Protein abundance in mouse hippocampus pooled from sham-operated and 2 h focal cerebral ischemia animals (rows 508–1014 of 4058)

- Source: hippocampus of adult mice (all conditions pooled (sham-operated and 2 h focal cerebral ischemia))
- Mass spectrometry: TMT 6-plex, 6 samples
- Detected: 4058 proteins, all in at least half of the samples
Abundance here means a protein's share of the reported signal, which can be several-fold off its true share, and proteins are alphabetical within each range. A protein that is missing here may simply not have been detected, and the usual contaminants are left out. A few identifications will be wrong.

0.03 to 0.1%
Abl interactor 1 (Abi1); Active breakpoint cluster region-related protein (Abr); Cytosolic acyl coenzyme A thioester hydrolase (Acot7); Medium-chain acyl-CoA ligase ACSF2, mitochondrial (Acsf2); Long-chain-fatty-acid--CoA ligase 1 (Acsl1); Actin, alpha cardiac muscle 1 (Actc1/Acta2/Actg2/…); Beta-centractin (Actr1b); Actin-related protein 3B (Actr3b).
Adenylate cyclase type 9 (Adcy9); Gamma-adducin (Add3); Alcohol dehydrogenase class-3 (Adh5); Arf-GAP with GTPase, ANK repeat and PH domain-containing protein 2 (Agap2); Acylglycerol kinase, mitochondrial (Agk); Activator of 90 kDa heat shock protein ATPase homolog 1 (Ahsa1); Apoptosis-inducing factor 1, mitochondrial (Aifm1); Adenylate kinase isoenzyme 1 (Ak1).
GTP:AMP phosphotransferase AK3, mitochondrial (Ak3); A-kinase anchor protein 5 (Akap5); Aldo-keto reductase family 1 member A1 (Akr1a1); Aflatoxin B1 aldehyde reductase member 2 (Akr7a2); Aldehyde dehydrogenase, mitochondrial (Aldh2); Alpha-aminoadipic semialdehyde dehydrogenase (Aldh7a1); Ankyrin repeat and sterile alpha motif domain-containing protein 1B (Anks1b); Acidic leucine-rich nuclear phosphoprotein 32 family member A (Anp32a).
Annexin A5 (Anxa5); AP-1 complex subunit beta-1 (Ap1b1); Apolipoprotein E (Apoe); Amyloid-beta precursor protein (App); ADP-ribosylation factor 1 (Arf1/Arf3); Brefeldin A-inhibited guanine nucleotide-exchange protein 1 (Arfgef1); Rho GDP-dissociation inhibitor 1 (Arhgdia); Rho guanine nucleotide exchange factor 2 (Arhgef2).
Isoaspartyl peptidase/L-asparaginase (Asrgl1); ATPase family AAA domain-containing protein 3A (Atad3a); Bifunctional purine biosynthesis protein ATIC (Atic); Atlastin-1 (Atl1); Plasma membrane calcium-transporting ATPase 4 (Atp2b4); ATP synthase peripheral stalk subunit F6, mitochondrial (Atp5pf); V-type proton ATPase subunit G 2 (Atp6v1g2); Breast carcinoma-amplified sequence 1 homolog (Bcas1).
D-beta-hydroxybutyrate dehydrogenase, mitochondrial (Bdh1); 3'(2'),5'-bisphosphate nucleotidase 1 (Bpnt1); Serine/threonine-protein kinase BRSK1 (Brsk1); Complement component 1 Q subcomponent-binding protein, mitochondrial (C1qbp); Cell adhesion molecule 2 (Cadm2); Cell adhesion molecule 3 (Cadm3); Calcium/calmodulin-dependent protein kinase type 1D (Camk1d); Calcium/calmodulin-dependent protein kinase type II subunit delta (Camk2d).
Calcium/calmodulin-dependent protein kinase type II subunit gamma (Camk2g); Peripheral plasma membrane protein CASK (Cask); Carbonyl reductase [NADPH] 1 (Cbr1); Cell division control protein 42 homolog (Cdc42); Serine/threonine-protein kinase MRCK beta (Cdc42bpb); Cyclin-dependent kinase 5 (Cdk5); Cell cycle exit and neuronal differentiation protein 1 (Cend1); Centromere protein V (Cenpv).
Centrosomal protein of 170 kDa (Cep170); Centrosomal protein of 170 kDa protein B (Cep170b); Secretogranin-1 (Chgb); CDGSH iron-sulfur domain-containing protein 1 (Cisd1); Cytoskeleton-associated protein 4 (Ckap4); CAP-Gly domain-containing linker protein 2 (Clip2); Clusterin (Clu); Cytosolic non-specific dipeptidase (Cndp2).
Connector enhancer of kinase suppressor of ras 2 (Cnksr2); COP9 signalosome complex subunit 4 (Cops4); Coronin-1B (Coro1b); Coronin-2B (Coro2b); Cytochrome c oxidase subunit 6B1 (Cox6b1); Cytochrome c oxidase subunit 7A2, mitochondrial (Cox7a2); Cytochrome c oxidase subunit 7C, mitochondrial (Cox7c); Carboxypeptidase E (Cpe).
Complexin-2 (Cplx2); Cold shock domain-containing protein E1 (Csde1); Cysteine and glycine-rich protein 1 (Csrp1); C-terminal-binding protein 1 (Ctbp1); Catenin delta-2 (Ctnnd2); Cathepsin D (Ctsd); Cytoplasmic FMR1-interacting protein 1 (Cyfip1); Cholesterol 24-hydroxylase (Cyp46a1).
Aspartate--tRNA ligase, cytoplasmic (Dars1); Drebrin-like protein (Dbnl); Serine/threonine-protein kinase DCLK2 (Dclk2); Dynactin subunit 2 (Dctn2); ATP-dependent RNA helicase DDX1 (Ddx1); Spliceosome RNA helicase Ddx39b (Ddx39b/Ddx39a); Diacylglycerol kinase gamma (Dgkg); ATP-dependent RNA helicase DHX15 (Dhx15).
ATP-dependent RNA helicase A (Dhx9); GTP-binding protein Di-Ras2 (Diras2); Disks large homolog 1 (Dlg1); Disks large homolog 3 (Dlg3); Disks large-associated protein 4 (Dlgap4); Dematin (Dmtn); DnaJ homolog subfamily C member 5 (Dnajc5); Auxilin (Dnajc6).
Dedicator of cytokinesis protein 4 (Dock4); Dipeptidyl peptidase 3 (Dpp3); Dystonin (Dst); Dynein light chain 1, cytoplasmic (Dynll1); Dynein light chain 2, cytoplasmic (Dynll2); Enoyl-CoA hydratase, mitochondrial (Echs1); Early endosome antigen 1 (Eea1); EF-hand domain-containing protein D2 (Efhd2).
Eukaryotic translation initiation factor 4 gamma 1 (Eif4g1); Eukaryotic translation initiation factor 5A-1 (Eif5a); ELAV-like protein 1 (Elavl1); Elongin-B (Elob); Alpha-endosulfine (Ensa); Ephrin type-A receptor 4 (Epha4); Epsin-1 (Epn1); Epsin-2 (Epn2).
Electron transfer flavoprotein-ubiquinone oxidoreductase, mitochondrial (Etfdh); Exocyst complex component 4 (Exoc4); Exocyst complex component 5 (Exoc5); Fatty acid-binding protein, heart (Fabp3); F-box only protein 41 (Fbxo41); Filamin-A (Flna); Flotillin-2 (Flot2); Far upstream element-binding protein 1 (Fubp1).
RNA-binding protein FUS (Fus); Ras GTPase-activating protein-binding protein 2 (G3bp2); Gamma-aminobutyric acid type B receptor subunit 1 (Gabbr1); Glycine--tRNA ligase (Gars1); Glutamine amidotransferase-like class 1 domain-containing protein 3, mitochondrial (Gatd3); Ganglioside-induced differentiation-associated protein 1 (Gdap1); ARF GTPase-activating protein GIT1 (Git1); Lactoylglutathione lyase (Glo1).
Glyoxalase domain-containing protein 4 (Glod4); Glia maturation factor beta (Gmfb); GMP synthase [glutamine-hydrolyzing] (Gmps); Guanine nucleotide-binding protein G(i) subunit alpha-2 (Gnai2); Guanine nucleotide-binding protein G(s) subunit alpha isoforms short (Gnas); Guanine nucleotide-binding protein G(z) subunit alpha (Gnaz); Glypican-1 (Gpc1); Growth factor receptor-bound protein 2 (Grb2).
Glutamate receptor ionotropic, NMDA 2B (Grin2b); GRIP1-associated protein 1 (Gripap1); Metabotropic glutamate receptor 3 (Grm3); Metabotropic glutamate receptor 5 (Grm5); Eukaryotic peptide chain release factor GTP-binding subunit ERF3A (Gspt1); Glutathione S-transferase omega-1 (Gsto1); Histone H1.2 (H1-2); Trifunctional enzyme subunit beta, mitochondrial (Hadhb).
Hyaluronan and proteoglycan link protein 1 (Hapln1); Hepatocyte growth factor-regulated tyrosine kinase substrate (Hgs); High mobility group protein B1 (Hmgb1); Heterogeneous nuclear ribonucleoprotein A1 (Hnrnpa1); Heterogeneous nuclear ribonucleoprotein D0 (Hnrnpd); Heterogeneous nuclear ribonucleoprotein H2 (Hnrnph2); Heterogeneous nuclear ribonucleoprotein L (Hnrnpl); Hippocalcin-like protein 4 (Hpcal4).
Hypoxanthine-guanine phosphoribosyltransferase (Hprt1); GTPase HRas (Hras); Huntingtin (Htt); Isoleucine--tRNA ligase, mitochondrial (Iars2); Inositol monophosphatase 1 (Impa1); Ras GTPase-activating-like protein IQGAP2 (Iqgap2); IQ motif and SEC7 domain-containing protein 2 (Iqsec2); Inositol-trisphosphate 3-kinase A (Itpka).
Inositol 1,4,5-trisphosphate-gated calcium channel ITPR1 (Itpr1); Intersectin-1 (Itsn1); Uncharacterized protein KIAA0513 (Kiaa0513); Kinesin light chain 1 (Klc1); LanC-like protein 2 (Lancl2); Lamin-B2 (Lmnb2); Lon protease homolog, mitochondrial (Lonp1); Leukotriene A-4 hydrolase (Lta4h).
Myelin-associated glycoprotein (Mag); Amine oxidase [flavin-containing] A (Maoa); Amine oxidase [flavin-containing] B (Maob); Microtubule-associated protein 1S (Map1s); S-adenosylmethionine synthase isoform type-2 (Mat2a); Matrin-3 (Matr3); NADP-dependent malic enzyme, mitochondrial (Me3); Macrophage migration inhibitory factor (Mif).
Myelin-oligodendrocyte glycoprotein (Mog); MAGUK p55 subfamily member 2 (Mpp2); Cytochrome b (Mt-Cyb); Mitochondrial amidoxime reducing component 2 (Mtarc2); Protein LYRIC (Mtdh); Myosin-11 (Myh11); Myosin-14 (Myh14); Myosin light polypeptide 6 (Myl6).
Unconventional myosin-VI (Myo6); Neural cell adhesion molecule 2 (Ncam2); Neutral cholesterol ester hydrolase 1 (Nceh1); Neuronal calcium sensor 1 (Ncs1); NADH dehydrogenase [ubiquinone] 1 alpha subcomplex subunit 5 (Ndufa5); NADH dehydrogenase [ubiquinone] 1 alpha subcomplex subunit 8 (Ndufa8); Acyl carrier protein, mitochondrial (Ndufab1); NADH dehydrogenase [ubiquinone] 1 alpha subcomplex assembly factor 2 (Ndufaf2).
NADH dehydrogenase [ubiquinone] iron-sulfur protein 3, mitochondrial (Ndufs3); NADH dehydrogenase [ubiquinone] iron-sulfur protein 4, mitochondrial (Ndufs4); NADH dehydrogenase [ubiquinone] iron-sulfur protein 5 (Ndufs5); NADH dehydrogenase [ubiquinone] iron-sulfur protein 7, mitochondrial (Ndufs7); NADH dehydrogenase [ubiquinone] iron-sulfur protein 8, mitochondrial (Ndufs8); NADH dehydrogenase [ubiquinone] flavoprotein 2, mitochondrial (Ndufv2); Neurofilament heavy polypeptide (Nefh); Neurofibromin (Nf1).
Protein NipSnap homolog 2 (Nipsnap2); Nucleotide-binding oligomerization domain-containing protein 2 (Nod2); Non-POU domain-containing octamer-binding protein (Nono); Neuronal pentraxin-1 (Nptx1); Neuronal pentraxin receptor (Nptxr); Neurexin-3 (Nrxn3); 5'-nucleotidase domain-containing protein 3 (Nt5dc3); Nuclear migration protein nudC (Nudc).
Numb-like protein (Numbl); OCIA domain-containing protein 2 (Ociad2); UDP-N-acetylglucosamine--peptide N-acetylglucosaminyltransferase 110 kDa subunit (Ogt); Oxysterol-binding protein-related protein 1 (Osbpl1a); Ubiquitin thioesterase OTUB1 (Otub1); Proliferation-associated protein 2G4 (Pa2g4); Polyadenylate-binding protein 1 (Pabpc1); Paralemmin-1 (Palm).
Protein PALS2 (Pals2); Poly(rC)-binding protein 1 (Pcbp1); Propionyl-CoA carboxylase alpha chain, mitochondrial (Pcca); Pyruvate dehydrogenase protein X component, mitochondrial (Pdhx); Protein disulfide-isomerase A4 (Pdia4); Protein disulfide-isomerase A6 (Pdia6); Chronophin (Pdxp); Astrocytic phosphoprotein PEA-15 (Pea15).
ATP-dependent 6-phosphofructokinase, liver type (Pfkl); Glucose 1,6-bisphosphate synthase (Pgm2l1); Glycerol-3-phosphate phosphatase (Pgp); D-3-phosphoglycerate dehydrogenase (Phgdh); Phosphatidylinositol 4-phosphate 5-kinase type-1 gamma (Pip5k1c); Plakophilin-4 (Pkp4); Phospholipid phosphatase-related protein type 4 (Plppr4); Plastin-3 (Pls3).
Inorganic pyrophosphatase (Ppa1); Serine/threonine-protein phosphatase PP1-alpha catalytic subunit (Ppp1ca); Protein phosphatase 1 regulatory subunit 7 (Ppp1r7); Serine/threonine-protein phosphatase 2B catalytic subunit beta isoform (Ppp3cb); Serine/threonine-protein phosphatase 5 (Ppp5c); Thioredoxin-dependent peroxide reductase, mitochondrial (Prdx3); cAMP-dependent protein kinase type II-alpha regulatory subunit (Prkar2a); Major prion protein (Prnp).
Proline-rich transmembrane protein 2 (Prrt2); Phosphoserine aminotransferase (Psat1); PC4 and SFRS1-interacting protein (Psip1); Proteasome subunit alpha type-6 (Psma6); Proteasome subunit beta type-6 (Psmb6); 26S proteasome regulatory subunit 7 (Psmc2); 26S proteasome regulatory subunit 6A (Psmc3); 26S proteasome regulatory subunit 8 (Psmc5).
26S proteasome non-ATPase regulatory subunit 2 (Psmd2); Prostaglandin E synthase 3 (Ptges3); Receptor-type tyrosine-protein phosphatase S (Ptprs); Transcriptional regulator protein Pur-beta (Purb); Glycogen phosphorylase, muscle form (Pygm); Ras-related protein Rab-14 (Rab14); Ras-related protein Rab-18 (Rab18); Ras-related protein Rab-1B (Rab1b).
Ras-related protein Rab-35 (Rab35); Ras-related protein Rab-5C (Rab5c); Small ribosomal subunit protein RACK1 (Rack1); Rap guanine nucleotide exchange factor 2 (Rapgef2); Radixin (Rdx); RAB11-binding protein RELCH (Relch); Regulator of G-protein signaling 7 (Rgs7); Transforming protein RhoA (Rhoa).
Regulating synaptic membrane exocytosis protein 1 (Rims1); Large ribosomal subunit protein eL15 (Rpl15); Large ribosomal subunit protein uL3 (Rpl3); Large ribosomal subunit protein uL30 (Rpl7); Dolichyl-diphosphooligosaccharide--protein glycosyltransferase subunit 1 (Rpn1); Small ribosomal subunit protein eS12 (Rps12); Small ribosomal subunit protein uS15 (Rps13); Small ribosomal subunit protein uS3 (Rps3).
Small ribosomal subunit protein eS1 (Rps3a); Small ribosomal subunit protein eS4 (Rps4x); Small ribosomal subunit protein uS4 (Rps9); RNA-splicing ligase RtcB homolog (Rtcb); Sorting and assembly machinery component 50 homolog (Samm50); Serine--tRNA ligase, cytoplasmic (Sars1); Secretory carrier-associated membrane protein 1 (Scamp1); Secretory carrier-associated membrane protein 5 (Scamp5).
Sterol carrier protein 2 (Scp2); Succinate dehydrogenase [ubiquinone] iron-sulfur subunit, mitochondrial (Sdhb); Protein transport protein Sec31A (Sec31a); Septin-9 (Septin9); SERPINE1 mRNA-binding protein 1 (Serbp1); Splicing factor, proline- and glutamine-rich (Sfpq); Sideroflexin-3 (Sfxn3); Sideroflexin-5 (Sfxn5).
Endophilin-A2 (Sh3gl1); SH3 and multiple ankyrin repeat domains protein 1 (Shank1); SH3 and multiple ankyrin repeat domains protein 2 (Shank2); Signal-induced proliferation-associated 1-like protein 1 (Sipa1l1); S-phase kinase-associated protein 1 (Skp1); Sickle tail protein (Skt); Solute carrier family 12 member 2 (Slc12a2); Neutral amino acid transporter A (Slc1a4).
Tricarboxylate transport protein, mitochondrial (Slc25a1); Mitochondrial 2-oxoglutarate/malate carrier protein (Slc25a11); Solute carrier family 2, facilitated glucose transporter member 3 (Slc2a3); Sodium-driven chloride bicarbonate exchanger (Slc4a10); STE20-like serine/threonine-protein kinase (Slk); Stromal membrane-associated protein 1 (Smap1); U5 small nuclear ribonucleoprotein 200 kDa helicase (Snrnp200); Alpha-1-syntrophin (Snta1).
Sorting nexin-12 (Snx12); SLIT-ROBO Rho GTPase-activating protein 3 (Srgap3); Lupus La protein homolog (Ssb); Hsc70-interacting protein (St13); Serine-threonine kinase receptor-associated protein (Strap); Striatin-4 (Strn4); Syntaxin-binding protein 5-like (Stxbp5l); Heterogeneous nuclear ribonucleoprotein Q (Syncrip).
Nesprin-1 (Syne1); Synaptopodin (Synpo); TAR DNA-binding protein 43 (Tardbp); Tubulin-folding cofactor B (Tbcb); Transferrin receptor protein 1 (Tfrc); Thimet oligopeptidase (Thop1); Mitochondrial import inner membrane translocase subunit TIM44 (Timm44); Tight junction protein 1 (Tjp1).
Talin-1 (Tln1); Tenascin (Tnc); 182 kDa tankyrase-1-binding protein (Tnks1bp1); Tripartite motif-containing protein 2 (Trim2); Tetratricopeptide repeat protein 7B (Ttc7b); Tubulin alpha-4A chain (Tuba4a); Tubulin beta-5 chain (Tubb5); Twinfilin-1 (Twf1).
Thioredoxin (Txn); NEDD8-activating enzyme E1 catalytic subunit (Uba3); Ubiquitin-conjugating enzyme E2 N (Ube2n); E3 ubiquitin-protein ligase UBR4 (Ubr4); UTP--glucose-1-phosphate uridylyltransferase (Ugp2); Protein unc-13 homolog A (Unc13a); Cytochrome b-c1 complex subunit 7 (Uqcrb); Cytochrome b-c1 complex subunit 6, mitochondrial (Uqcrh).
General vesicular transport factor p115 (Uso1); Ubiquitin carboxyl-terminal hydrolase 9X (Usp9x); Valine--tRNA ligase (Vars1); Versican core protein (Vcan); Vacuolar protein sorting-associated protein 26B (Vps26b); Tryptophan--tRNA ligase, cytoplasmic (Wars1); Actin-binding protein WASF1 (Wasf1); WD repeat-containing protein 37 (Wdr37).
WAS/WASL-interacting protein family member 3 (Wipf3); Exportin-1 (Xpo1); Tyrosine--tRNA ligase, cytoplasmic (Yars1); Synaptobrevin homolog YKT6 (Ykt6); 14-3-3 protein beta/alpha (Ywhab).

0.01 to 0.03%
3-ketoacyl-CoA thiolase, mitochondrial (Acaa2); Acyl-coenzyme A thioesterase 9, mitochondrial (Acot9/Acot10); Long-chain-fatty-acid--CoA ligase ACSBG1 (Acsbg1); Adenosine kinase (Adk); Adenylosuccinate synthetase isozyme 2 (Adss2); Adenosylhomocysteinase (Ahcy); Aldo-keto reductase family 1 member B1 (Akr1b1); CD166 antigen (Alcam); Aldehyde dehydrogenase X, mitochondrial (Aldh1b1); AP-1 complex subunit gamma-1 (Ap1g1); ADP-ribosylation factor 6 (Arf6); ADP-ribosylation factor GTPase-activating protein 1 (Arfgap1).
Rho guanine nucleotide exchange factor 7 (Arhgef7); Armadillo repeat-containing protein 6 (Armc6); Actin-related protein 2/3 complex subunit 5 (Arpc5); Argininosuccinate synthase (Ass1); ATP synthase F(0) complex subunit f, mitochondrial (Atp5mf); Basigin (Bsg); Calpain-2 catalytic subunit (Capn2); Carbonyl reductase [NADPH] 3 (Cbr3); Chromobox protein homolog 5 (Cbx5); Protein CDV3 (Cdv3); CUGBP Elav-like family member 2 (Celf2); Neural cell adhesion molecule L1-like protein (Chl1).
Charged multivesicular body protein 2a (Chmp2a); Charged multivesicular body protein 4b (Chmp4b); Clathrin light chain B (Cltb); UMP-CMP kinase (Cmpk1); Contactin-associated protein-like 2 (Cntnap2); Coatomer subunit alpha (Copa); COP9 signalosome complex subunit 6 (Cops6); Casein kinase II subunit alpha (Csnk2a1); Cathepsin B (Ctsb); Cortactin-binding protein 2 (Cttnbp2); Cytochrome b5 type B (Cyb5b); DnaJ homolog subfamily A member 1 (Dnaja1).
DnaJ homolog subfamily B member 1 (Dnajb1); Dynamin-2 (Dnm2); Dystrobrevin alpha (Dtna); Eukaryotic translation initiation factor 3 subunit C (Eif3c); Eukaryotic translation initiation factor 4H (Eif4h); ELAV-like protein 2 (Elavl2); Engulfment and cell motility protein 2 (Elmo2); Exocyst complex component 7 (Exoc7); Fatty acid-binding protein 5 (Fabp5); FERM, ARHGEF and pleckstrin domain-containing protein 1 (Farp1); Farnesyl pyrophosphate synthase (Fdps); Peptidyl-prolyl cis-trans isomerase FKBP4 (Fkbp4).
Peptidyl-prolyl cis-trans isomerase FKBP8 (Fkbp8); Glucose-6-phosphate 1-dehydrogenase X (G6pdx); Glutamate decarboxylase 1 (Gad1); Cyclin-G-associated kinase (Gak); Neutral alpha-glucosidase AB (Ganab); Glycerol kinase (Gk); Glutaredoxin-3 (Glrx3); Guanine nucleotide-binding protein subunit alpha-13 (Gna13); Guanine nucleotide-binding protein subunit beta-5 (Gnb5); Metabotropic glycine receptor (Gpr158); Glutamate receptor ionotropic, NMDA 2A (Grin2a); Glycogen synthase kinase-3 beta (Gsk3b).
Glutathione S-transferase A4 (Gsta4); Histone H2AX (H2ax); Adenosine 5'-monophosphoramidase HINT1 (Hint1); Heterogeneous nuclear ribonucleoprotein A0 (Hnrnpa0); Inositol polyphosphate-4-phosphatase type I A (Inpp4a); Importin-5 (Ipo5); IQ motif and SEC7 domain-containing protein 1 (Iqsec1); Lysine--tRNA ligase (Kars1); Kinase suppressor of Ras 1 (Ksr1); Kinectin (Ktn1); Laminin subunit beta-2 (Lamb2); Laminin subunit gamma-1 (Lamc1).
Acyl-protein thioesterase 2 (Lypla2); Cation-dependent mannose-6-phosphate receptor (M6pr); Dual specificity mitogen-activated protein kinase kinase 4 (Map2k4); Metallothionein-1 (Mt1); Myotrophin (Mtpn); Unconventional myosin-Id (Myo1d); Alpha-soluble NSF attachment protein (Napa); NCK-interacting protein with SH3 domain (Nckipsd); NADH dehydrogenase [ubiquinone] 1 alpha subcomplex subunit 11 (Ndufa11); NADH dehydrogenase [ubiquinone] 1 alpha subcomplex subunit 7 (Ndufa7); NADH dehydrogenase [ubiquinone] 1 beta subcomplex subunit 10 (Ndufb10); NADH dehydrogenase [ubiquinone] 1 beta subcomplex subunit 5, mitochondrial (Ndufb5).
Protein NipSnap homolog 1 (Nipsnap1); Nucleoside diphosphate kinase B (Nme2); NAD(P) transhydrogenase, mitochondrial (Nnt); NSFL1 cofactor p47 (Nsfl1c); Propionyl-CoA carboxylase beta chain, mitochondrial (Pccb); Phosphoenolpyruvate carboxykinase [GTP], mitochondrial (Pck2); Dual specificity calcium/calmodulin-dependent 3',5'-cyclic nucleotide phosphodiesterase 1A (Pde1a); Membrane-associated progesterone receptor component 1 (Pgrmc1); Phospholipid phosphatase 3 (Plpp3); Plexin-A1 (Plxna1); Liprin-alpha-2 (Ppfia2); Protein phosphatase methylesterase 1 (Ppme1).
Prolyl endopeptidase (Prep); cAMP-dependent protein kinase type I-alpha regulatory subunit (Prkar1a); Protein arginine N-methyltransferase 1 (Prmt1); Proteasome subunit alpha type-3 (Psma3); Proteasome subunit alpha type-4 (Psma4); Proteasome subunit beta type-5 (Psmb5); 26S proteasome regulatory subunit 4 (Psmc1); 26S proteasome non-ATPase regulatory subunit 12 (Psmd12); 26S proteasome non-ATPase regulatory subunit 13 (Psmd13); 26S proteasome non-ATPase regulatory subunit 3 (Psmd3); Tyrosine-protein phosphatase non-receptor type 11 (Ptpn11); Ras-related protein Rab-3B (Rab3b).
Rab3 GTPase-activating protein catalytic subunit (Rab3gap1); Ras-related C3 botulinum toxin substrate 1 (Rac1/Rac2/Rac3); Ras-related protein Rap-2b (Rap2b); Arginine--tRNA ligase, cytoplasmic (Rars1); Reticulocalbin-2 (Rcn2); Regulator of G-protein signaling 14 (Rgs14); Rho-related GTP-binding protein RhoB (Rhob); Ras and Rab interactor 1 (Rin1); Ribonuclease inhibitor (Rnh1); Large ribosomal subunit protein uL1 (Rpl10a); Large ribosomal subunit protein uL5 (Rpl11); Large ribosomal subunit protein uL11 (Rpl12).
Large ribosomal subunit protein uL23 (Rpl23a); Large ribosomal subunit protein uL15 (Rpl27a); Large ribosomal subunit protein eL31 (Rpl31); Small ribosomal subunit protein eS10 (Rps10); Ras-related protein R-Ras2 (Rras2); Phosphatidylinositol-3-phosphatase SAC1 (Sacm1l); Secretory carrier-associated membrane protein 3 (Scamp3); Sodium channel protein type 1 subunit alpha (Scn1a); Vesicle-trafficking protein SEC22b (Sec22b); Septin-8 (Septin8); Endophilin-A3 (Sh3gl3); Mitochondrial adenyl nucleotide antiporter SLC25A23 (Slc25a23).
Mitochondrial outer membrane protein SLC25A46 (Slc25a46); Electrogenic sodium bicarbonate cotransporter 1 (Slc4a4); Synaptosomal-associated protein 47 (Snap47); Staphylococcal nuclease domain-containing protein 1 (Snd1); Sorting nexin-1 (Snx1); Sorbin and SH3 domain-containing protein 1 (Sorbs1); Sepiapterin reductase (Spr); SLIT-ROBO Rho GTPase-activating protein 2 (Srgap2); Serine/arginine-rich splicing factor 1 (Srsf1); Striatin (Strn); Syntaxin-7 (Stx7); TBC1 domain family member 24 (Tbc1d24).
Thyroid hormone receptor-associated protein 3 (Thrap3); Mitochondrial import inner membrane translocase subunit Tim10 (Timm10); Nucleoprotein TPR (Tpr); Heat shock protein 75 kDa, mitochondrial (Trap1); Triple functional domain protein (Trio); Tetraspanin-7 (Tspan7); Ubiquitin-associated protein 2-like (Ubap2l); Regulator of nonsense transcripts 1 (Upf1); Vesicle-associated membrane protein 2 (Vamp2); Synaptic vesicle membrane protein VAT-1 homolog (Vat1); Prefoldin subunit 3 (Vbp1); Intermembrane lipid transfer protein VPS13C (Vps13c).
Vacuolar protein sorting-associated protein 29 (Vps29); Wolframin (Wfs1).